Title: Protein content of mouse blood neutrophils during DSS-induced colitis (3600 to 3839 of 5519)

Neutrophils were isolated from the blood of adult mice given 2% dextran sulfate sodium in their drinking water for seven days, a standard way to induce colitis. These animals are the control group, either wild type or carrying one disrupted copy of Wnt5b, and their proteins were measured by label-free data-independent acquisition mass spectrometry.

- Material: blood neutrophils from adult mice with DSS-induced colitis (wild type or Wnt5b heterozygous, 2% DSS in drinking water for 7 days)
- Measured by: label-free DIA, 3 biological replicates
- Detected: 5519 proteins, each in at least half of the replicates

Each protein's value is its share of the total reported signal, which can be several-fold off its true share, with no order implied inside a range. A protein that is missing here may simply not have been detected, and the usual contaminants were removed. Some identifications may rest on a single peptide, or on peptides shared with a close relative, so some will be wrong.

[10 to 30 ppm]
- BRCA1-A complex subunit Abraxas 1 (Abraxas1) [Q8BPZ8]
- Cis-aconitate decarboxylase (Acod1) [P54987]
- Prostatic acid phosphatase (Acp3) [Q8CE08]
- Acylglycerol kinase, mitochondrial (Agk) [Q9ESW4]
- S-adenosylhomocysteine hydrolase-like protein 1 (Ahcyl1) [Q80SW1]
- Ferroptosis suppressor protein 1 (Aifm2) [Q8BUE4]
- GTP:AMP phosphotransferase AK3, mitochondrial (Ak3) [Q9WTP7]
- Ankyrin repeat and LEM domain-containing protein 2 (Ankle2) [Q6P1H6]
- DNA dC->dU-editing enzyme APOBEC-3 (Apobec3) [Q99J72]
- ADP-ribosylation factor-related protein 1 (Arfrp1) [Q8BXL7]
- Rho guanine nucleotide exchange factor 18 (Arhgef18) [Q6P9R4]
- E3 ubiquitin-protein ligase ARIH2 (Arih2) [Q9Z1K6]
- Biogenesis of lysosome-related organelles complex 1 subunit 1 (Bloc1s1) [O55102]
- Breast cancer metastasis-suppressor 1 homolog (Brms1) [Q99N20]
- Cyclin-K (Ccnk) [O88874]
- Cyclin-T1 (Ccnt1) [Q9QWV9]
- Immunoglobulin superfamily member 2 (Cd101) [A8E0Y8]
- CMRF35-like molecule 7 (Cd300lb) [Q3U497]
- Myeloid cell surface antigen CD33 (Cd33) [Q63994]
- Complement component C1q receptor (Cd93) [O89103]
- Cell division cycle protein 23 homolog (Cdc23) [Q8BGZ4]
- CUGBP Elav-like family member 1 (Celf1) [P28659]
- Centrosomal protein 43 (Cep43) [Q66JX5]
- Craniofacial development protein 1 (Cfdp1) [O88271]
- Choline/ethanolamine kinase (Chkb) [O55229]
- Charged multivesicular body protein 6 (Chmp6) [P0C0A3]
- Chordin (Chrd) [Q9Z0E2]
- Lipid scramblase CLPTM1L (Clptm1l) [Q8BXA5]
- Protein cornichon homolog 4 (Cnih4) [Q9CX13]
- Metal transporter CNNM4 (Cnnm4) [Q69ZF7]
- CCR4-NOT transcription complex subunit 6-like (Cnot6l) [Q8VEG6]
- Conserved oligomeric Golgi complex subunit 6 (Cog6) [Q8R3I3]
- Procollagen galactosyltransferase 1 (Colgalt1) [Q8K297]
- COMM domain-containing protein 8 (Commd8) [Q9CZG3]
- Carboxypeptidase Q (Cpq) [Q9WVJ3]
- CREB-regulated transcription coactivator 3 (Crtc3) [Q91X84]
- Cystatin-F (Cst7) [O89098]
- Cullin-4B (Cul4b) [A2A432]
- Copper homeostasis protein cutC homolog (Cutc) [Q9D8X1]
- Pre-mRNA-splicing factor CWC22 homolog (Cwc22) [Q8C5N3]
- Spliceosome-associated protein CWC27 homolog (Cwc27) [Q3TKY6]
- Cytochrome P450 2S1 (Cyp2s1) [Q9DBX6]
- Cysteine-rich and transmembrane domain-containing protein 1 (Cystm1) [Q8K353]
- Lipoamide acyltransferase component of branched-chain alpha-keto acid dehydrogenase complex, mitochondrial (Dbt) [P53395]
- DDB1- and CUL4-associated factor 5 (Dcaf5) [Q80T85]
- mRNA-decapping enzyme 1A (Dcp1a) [Q91YD3]
- DENN domain-containing protein 11 (Dennd11) [Q3UHG7]
- DENN domain-containing protein 4C (Dennd4c) [A6H8H2]
- Trans-1,2-dihydrobenzene-1,2-diol dehydrogenase (Dhdh) [Q9DBB8]
- DIS3-like exonuclease 2 (Dis3l2) [Q8CI75]
- DnaJ homolog subfamily C member 24 (Dnajc24) [Q91ZF0]
- Docking protein 1 (Dok1) [P97465]
- Protein DOP1B (Dop1b) [Q3UHQ6]
- Protein C-mannosyl-transferase DPY19L1 (Dpy19l1) [A6X919]
- Probable rRNA-processing protein EBP2 (Ebna1bp2) [Q9D903]
- Eukaryotic translation initiation factor 1A (Eif1a) [Q60872]
- ELMO domain-containing protein 2 (Elmod2) [Q8BGF6]
- EMILIN-1 (Emilin1) [Q99K41]
- Enolase-phosphatase E1 (Enoph1) [Q8BGB7]
- Epsin-1 (Epn1) [Q80VP1]
- Protein FAM76B (Fam76b) [Q80XP8]
- F-box only protein 3 (Fbxo3) [Q9DC63]
- L-fucose kinase (Fcsk) [Q7TMC8]
- FHF complex subunit HOOK-interacting protein 1B (Fhip1b) [Q3U2I3]
- Acidic fibroblast growth factor intracellular-binding protein (Fibp) [Q9JI19]
- Gamma-aminobutyric acid receptor-associated protein-like 2 (Gabarapl2) [P60521]
- Protein GAPT (Gapt) [Q8CB93]
- Non-lysosomal glucosylceramidase (Gba2) [Q69ZF3]
- Glutaryl-CoA dehydrogenase, mitochondrial (Gcdh) [Q60759]
- Glutamate--cysteine ligase catalytic subunit (Gclc) [P97494]
- Elongation factor G, mitochondrial (Gfm1) [Q8K0D5]
- Glutathione hydrolase 6 (Ggt6) [Q6PDE7]
- GRB10-interacting GYF protein 2 (Gigyf2) [Q6Y7W8]
- Glutaredoxin-related protein 5, mitochondrial (Glrx5) [Q80Y14]
- Glucosamine-6-phosphate deaminase 2 (Gnpda2) [Q9CRC9]
- Golgi phosphoprotein 3 (Golph3) [Q9CRA5]
- Golgi phosphoprotein 3-like (Golph3l) [Q8R088]
- Glycerol-3-phosphate acyltransferase 3 (Gpat3) [Q8C0N2]
- G patch domain-containing protein 8 (Gpatch8) [A2A6A1]
- Glutamate-rich WD repeat-containing protein 1 (Grwd1) [Q810D6]
- Transcription initiation factor IIA subunit 1 (Gtf2a1) [Q99PM3]
- H-2 class I histocompatibility antigen, Q10 alpha chain (H2-Q10) [P01898]
- 2-hydroxyacyl-CoA lyase 1 (Hacl1) [Q9QXE0]
- Histidine decarboxylase (Hdc) [P23738]
- DNA helicase B (Helb) [Q6NVF4]
- High mobility group protein 20A (Hmg20a) [Q9DC33]
- Heat shock factor-binding protein 1 (Hsbp1) [Q9CQZ1]
- NF-kappa-B essential modulator (Ikbkg) [O88522]
- Interleukin-18-binding protein (Il18bp) [Q9Z0M9]
- Interleukin-1 beta (Il1b) [P10749]
- Integrator complex subunit 12 (Ints12) [Q9D168]
- Integrator complex subunit 8 (Ints8) [Q80V86]
- Importin-11 (Ipo11) [Q8K2V6]
- Iron-sulfur cluster assembly enzyme ISCU (Iscu) [Q9D7P6]
- Integrin alpha-4 (Itga4) [Q00651]
- Inter-alpha-trypsin inhibitor heavy chain H2 (Itih2) [Q61703]
- Inter alpha-trypsin inhibitor, heavy chain 4 (Itih4) [A6X935]
- Lysine-specific demethylase 2A (Kdm2a) [P59997]
- Kinesin-like protein KIF13A (Kif13a) [Q9EQW7]
- Kelch-like protein 2 (Klhl2) [Q8JZP3]
- N-lysine methyltransferase KMT5A (Kmt5a) [Q2YDW7]
- Kininogen-1 (Kng1) [O08677]
- Kinetochore-associated protein 1 (Kntc1) [Q8C3Y4]
- Low density lipoprotein receptor adapter protein 1 (Ldlrap1) [Q8C142]
- LEM domain-containing protein 2 (Lemd2) [Q6DVA0]
- Protein Lines homolog 1 (Lins1) [Q3U1D0]
- Mucosa-associated lymphoid tissue lymphoma translocation protein 1 homolog (Malt1) [Q2TBA3]
- Mitogen-activated protein kinase kinase kinase kinase 1 (Map4k1) [P70218]
- Mitogen-activated protein kinase 9 (Mapk9) [Q9WTU6]
- Transport and Golgi organization protein 1 homolog (Mia3) [Q8BI84]
- Ubiquitin carboxyl-terminal hydrolase MINDY-3 (Mindy3) [Q9CV28]
- Multiple myeloma tumor-associated protein 2 homolog (Mmtag2) [Q99LX5]
- 2-acylglycerol O-acyltransferase 2 (Mogat2) [Q80W94]
- Mortality factor 4-like protein 2 (Morf4l2) [Q9R0Q4]
- Megakaryocyte and platelet inhibitory receptor G6b (Mpig6b) [D7PDD4]
- Metallophosphoesterase 1 (Mppe1) [Q80XL7]
- Large ribosomal subunit protein mL38 (Mrpl38) [Q8K2M0]
- Large ribosomal subunit protein mL40 (Mrpl40) [Q9Z2Q5]
- Small ribosomal subunit protein mS40 (Mrps18b) [Q99N84]
- Small ribosomal subunit protein mS25 (Mrps25) [Q9D125]
- Male-specific lethal 1 homolog (Msl1) [Q6PDM1]
- Serine/threonine-protein kinase mTOR (Mtor) [Q9JLN9]
- Metaxin-2 (Mtx2) [O88441]
- Diphosphomevalonate decarboxylase (Mvd) [Q99JF5]
- N-alpha-acetyltransferase 40 (Naa40) [Q8VE10]
- NADH dehydrogenase [ubiquinone] iron-sulfur protein 4, mitochondrial (Ndufs4) [Q9CXZ1]
- NADH dehydrogenase [ubiquinone] iron-sulfur protein 7, mitochondrial (Ndufs7) [Q9DC70]
- Protein NEDD1 (Nedd1) [P33215]
- Peptide-N(4)-(N-acetyl-beta-glucosaminyl)asparagine amidase (Ngly1) [Q9JI78]
- Nipped-B-like protein (Nipbl) [Q6KCD5]
- Nucleolar and coiled-body phosphoprotein 1 (Nolc1) [E9Q5C9]
- 7-methylguanosine phosphate-specific 5'-nucleotidase (Nt5c3b) [Q3UFY7]
- Nucleoporin NUP188 (Nup188) [Q6ZQH8]
- Dynamin-like GTPase OPA1, mitochondrial (Opa1) [P58281]
- Deubiquitinase OTUD6B (Otud6b) [Q8K2H2]
- 3-oxoacyl-[acyl-carrier-protein] synthase, mitochondrial (Oxsm) [Q9D404]
- P2X purinoceptor 1 (P2rx1) [P51576]
- Propionyl-CoA carboxylase alpha chain, mitochondrial (Pcca) [Q91ZA3]
- Prenylcysteine oxidase 1-like (Pcyox1l) [Q8C7K6]
- Ethanolamine-phosphate cytidylyltransferase (Pcyt2) [Q922E4]
- Phosducin-like protein (Pdcl) [Q9DBX2]
- Proline-, glutamic acid- and leucine-rich protein 1 (Pelp1) [Q9DBD5]
- Peroxisomal membrane protein PEX14 (Pex14) [Q9R0A0]
- Type 2 phosphatidylinositol 4,5-bisphosphate 4-phosphatase (Pip4p2) [Q9CZX7]
- Presequence protease, mitochondrial (Pitrm1) [Q8K411]
- Putative phospholipase B-like 2 (Plbd2) [Q3TCN2]
- GDP-fucose protein O-fucosyltransferase 1 (Pofut1) [Q91ZW2]
- Peptidyl-prolyl cis-trans isomerase F, mitochondrial (Ppif) [Q99KR7]
- RING-type E3 ubiquitin-protein ligase PPIL2 (Ppil2) [Q9D787]
- Protein phosphatase 1 regulatory subunit 14B (Ppp1r14b) [Q62084]
- DNA primase small subunit (Prim1) [P20664]
- Serine/threonine-protein kinase D1 (Prkd1) [Q62101]
- Phosphoribosyl pyrophosphate synthase-associated protein 1 (Prpsap1) [Q9D0M1]
- Prostaglandin E synthase 2 (Ptges2) [Q8BWM0]
- Parathymosin (Ptms) [Q9D0J8]
- Ras-related protein Rab-27B (Rab27b) [Q99P58]
- Ras-related protein Rab-7L1 (Rab29) [Q91YQ1]
- Ras-related protein Rab-33B (Rab33b) [O35963]
- Geranylgeranyl transferase type-2 subunit beta (Rabggtb) [P53612]
- Ras-related protein Rap-2b (Rap2b) [P61226]
- Putative RNA-binding protein 15B (Rbm15b) [Q6PHZ5]
- RNA-binding protein 33 (Rbm33) [Q9CXK9]
- RNA-binding protein 38 (Rbm38) [Q62176]
- Reticulocalbin-1 (Rcn1) [Q05186]
- REST corepressor 1 (Rcor1) [Q8CFE3]
- RAB7A-interacting MON1-CCZ1 complex subunit 1 (Rimoc1) [Q8BR90]
- Ras and Rab interactor-like protein (Rinl) [Q80UW3]
- E3 ubiquitin-protein ligase RNF126 (Rnf126) [Q91YL2]
- E3 ubiquitin-protein ligase RNF14 (Rnf14) [Q9JI90]
- E3 ubiquitin-protein ligase RNF31 (Rnf31) [Q924T7]
- RING-box protein 2 (Rnf7) [Q9WTZ1]
- mRNA-capping enzyme (Rngtt) [O55236]
- Ribosomal protein eL22-like 1 (Rpl22l1) [Q9D7S7]
- Ribosomal protein S6 kinase alpha-4 (Rps6ka4) [Q9Z2B9]
- Regulatory-associated protein of mTOR (Rptor) [Q8K4Q0]
- Lysine-specific demethylase 9 (Rsbn1) [Q80T69]
- Sphingosine 1-phosphate receptor 4 (S1pr4) [Q9Z0L1]
- Selenoprotein H (Selenoh) [Q3UQA7]
- P-selectin (Selp) [Q01102]
- Serine protease inhibitor A3N (Serpina3n) [Q91WP6]
- Actin-histidine N-methyltransferase (Setd3) [Q91WC0]
- Histone-lysine N-methyltransferase SETD7 (Setd7) [Q8VHL1]
- Sharpin (Sharpin) [Q91WA6]
- Natural resistance-associated macrophage protein 1 (Slc11a1) [P41251]
- Peroxisomal membrane protein PMP34 (Slc25a17) [O70579]
- SWI/SNF-related matrix-associated actin-dependent regulator of chromatin subfamily D member 1 (Smarcd1) [Q61466]
- Protein-lysine N-trimethyltransferase SMYD5 (Smyd5) [Q3TYX3]
- Transcription factor Sp2 (Sp2) [Q9D2H6]
- Signal transducer and activator of transcription 5A (Stat5a) [P42230]
- Syntaxin-5 (Stx5) [Q8K1E0]
- Surfeit locus protein 1 (Surf1) [P09925]
- Polycomb protein Suz12 (Suz12) [Q80U70]
- E3 ubiquitin-protein ligase synoviolin (Syvn1) [Q9DBY1]
- Phosphatidate cytidylyltransferase, mitochondrial (Tamm41) [Q3TUH1]
- Transport and Golgi organization 2 homolog (Tango2) [P54797]
- Tax1-binding protein 1 homolog (Tax1bp1) [Q3UKC1]
- TBC1 domain family member 24 (Tbc1d24) [Q3UUG6]
- Dual specificity testis-specific protein kinase 2 (Tesk2) [Q8VCT9]
- Transforming growth factor beta-1 proprotein (Tgfb1) [P04202]
- tRNA (guanine(6)-N(2))-methyltransferase THUMP3 (Thumpd3) [P97770]
- Fructose-2,6-bisphosphatase TIGAR (Tigar) [Q8BZA9]
- Mitochondrial import inner membrane translocase subunit Tim23 (Timm23) [Q9WTQ8]
- Mitochondrial import inner membrane translocase subunit Tim8 B (Timm8b) [P62077]
- Translation machinery-associated protein 16 (Tma16) [Q9CR02]
- Transmembrane protein 154 (Tmem154) [Q8C4Q9]
- Dolichyl-diphosphooligosaccharide--protein glycosyltransferase subunit TMEM258 (Tmem258) [P61166]
- Torsin-1A-interacting protein 2 (Tor1aip2) [Q8BYU6]
- EKC/KEOPS complex subunit Tprkb (Tprkb) [Q8QZZ7]
- TNF receptor-associated factor 6 (Traf6) [P70196]
- TRAF-type zinc finger domain-containing protein 1 (Trafd1) [Q3UDK1]
- E3 ubiquitin-protein ligase TRIM56 (Trim56) [Q80VI1]
- tRNA (guanine(37)-N(1))-methyltransferase (Trmt5) [Q9D0C4]
- Elongation factor Ts, mitochondrial (Tsfm) [Q9CZR8]
- Tubulin beta-2B chain (Tubb2b) [Q9CWF2]
- Ubiquitin-associated domain-containing protein 2 (Ubac2) [Q8R1K1]
- Ubiquitin-associated protein 1 (Ubap1) [Q8BH48]
- Ubiquitin-conjugating enzyme E2 A (Ube2a) [Q9Z255]
- Ubiquitin-like protein 3 (Ubl3) [Q9Z2M6]
- E3 ubiquitin-protein ligase UBR2 (Ubr2) [Q6WKZ8]
- Ubiquitin-conjugating enzyme E2 variant 3 (Uevld) [Q3U1V6]
- Ufm1-specific protease 2 (Ufsp2) [Q99K23]
- Ubiquitin carboxyl-terminal hydrolase 19 (Usp19) [Q3UJD6]
- Spermatogenesis-defective protein 39 homolog (Vipas39) [Q8BGQ1]
- Protein virilizer homolog (Virma) [A2AIV2]
- Vacuolar protein sorting-associated protein 33B (Vps33b) [P59016]
- Vacuolar protein sorting-associated protein 41 homolog (Vps41) [Q5KU39]
- Vacuolar protein sorting-associated protein 53 homolog (Vps53) [Q8CCB4]
- Serine/threonine-protein kinase VRK2 (Vrk2) [Q8BN21]
- WW domain-containing adapter protein with coiled-coil (Wac) [Q924H7]
- X-ray repair cross-complementing protein 6 (Xrcc6) [P23475]
- ATP-dependent zinc metalloprotease YME1L1 (Yme1l1) [O88967]
- Protein yippee-like 5 (Ypel5) [P62700]
- Zinc finger and BTB domain-containing protein 7A (Zbtb7a) [O88939]
- Zinc finger CCCH domain-containing protein 13 (Zc3h13) [E9Q784]
- Zinc finger C3HC-type protein 1 (Zc3hc1) [Q80YV2]
- Palmitoyltransferase ZDHHC17 (Zdhhc17) [Q80TN5]
- Zinc finger protein 512 (Znf512) [Q69Z99]
- Zinc finger protein 524 (Znf524) [Q9D0B1]
- Zinc finger protein 592 (Znf592) [Q8BHZ4]
- Protein zwilch homolog (Zwilch) [Q8R060]